## Bordetella pertussis minE (Cell division topological specificity factor)

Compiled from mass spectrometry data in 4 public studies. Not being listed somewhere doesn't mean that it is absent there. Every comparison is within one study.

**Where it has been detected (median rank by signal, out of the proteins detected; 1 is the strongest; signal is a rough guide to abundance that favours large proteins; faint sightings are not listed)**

  cultured cells  no. 540 of 1500 (4 studies, 340 to 570)

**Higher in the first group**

  iron-depleted vs iron-replete medium, wild type — Bordetella pertussis Tohama I cultured in Steiner-Scholte medium — 1.6× (n=4)

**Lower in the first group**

  JN1 rplN 5'-UTR mutant vs wild type — TCA-precipitated culture supernatant of Bordetella pertussis Tohama I grown in Stainer-Scholte medium — 1.9× (n=3)